== At2g01600 (Putative clathrin assembly protein At2g01600) in Arabidopsis thaliana ==

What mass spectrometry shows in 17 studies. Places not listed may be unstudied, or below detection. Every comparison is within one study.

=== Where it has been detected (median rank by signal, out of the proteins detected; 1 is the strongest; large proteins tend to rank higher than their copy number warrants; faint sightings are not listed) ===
* root  no. 1800 of 6200 (4 studies, 760 to 3000)
* seedling  no. 2000 of 5800 (3 studies, 480 to 3300)
* seed  no. 3000 of 7800 (1 study)
* shoot  no. 2300 of 3700 (1 study)
* whole plant  no. 3800 of 8500 (2 studies, 2700 to 5000)
* cell suspension culture  no. 3100 of 4800 (1 study)

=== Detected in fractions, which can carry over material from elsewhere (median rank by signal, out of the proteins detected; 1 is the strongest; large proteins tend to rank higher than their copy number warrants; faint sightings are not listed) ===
* cultured cells, clathrin-coated vesicles  no. 33 of 3400 (1 study)
* root, plasma membrane  no. 1300 of 4800 (1 study)

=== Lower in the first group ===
* shoots of 14-day-old Arabidopsis thaliana seedlings grown on MS Gelzan plates | proUBQ10::sfGFP-MfnG (OMY-producing) vs wild type | 2.3-fold (n=3)

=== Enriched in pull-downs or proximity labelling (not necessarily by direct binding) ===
* anti-FLAG pull-downs from roots of Arabidopsis thaliana fei1fei2 seedlings | FLAG-tagged wild-type HSP70-1 pull-down vs untagged control | quantified only in HSP70-1 WT bait (n=6)
* anti-GFP pull-downs from 5-day-old Arabidopsis thaliana seedlings | TML-GFP pull-down vs Col-0 control pull-down | 22-fold (n=3)
* streptavidin pull-downs from biotin-treated rhm1-1 mutant seedlings expressing TurboID-YFP-LTI6b vs streptavidin pull-downs from biotin-treated rhm1-1 mutant seedlings without TurboID construct | TurboID-YFP-LTI6b pull-down vs untagged rhm1-1 background | quantified only in LTI6b in rhm1-1 (n=3)

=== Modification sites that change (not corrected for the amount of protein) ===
* K175 ubiquitination (K-ε-GG) (Q8LBH2): 10-day-old Arabidopsis thaliana seedlings | dexamethasone (10 µM, 6 h, VND7 induction) vs mock, in VND7-VP16-GR line | 2-fold higher (n=4)